## TGGT1_263630 (Transmembrane protein) in Toxoplasma gondii [S7UXR8]

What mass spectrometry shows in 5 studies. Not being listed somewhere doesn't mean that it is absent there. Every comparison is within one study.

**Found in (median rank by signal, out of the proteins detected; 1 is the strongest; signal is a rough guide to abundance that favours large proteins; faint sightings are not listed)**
cultured cells; rank 990 of 2600 (1 study)
tachyzoites; rank 2400 of 4800 (2 studies, 2200 to 2600)

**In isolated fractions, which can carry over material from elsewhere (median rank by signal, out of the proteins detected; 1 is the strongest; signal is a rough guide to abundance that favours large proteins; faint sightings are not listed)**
tachyzoites, cytoskeleton; rank 290 of 980 (1 study)

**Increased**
Toxoplasma gondii tachyzoites (RH dKU80 background) complemented with TgPRO, grown in human fibroblasts and isolated | 1% oxygen vs 21% oxygen, in parasites with wild-type TgPRO | 1.5-fold (n=3)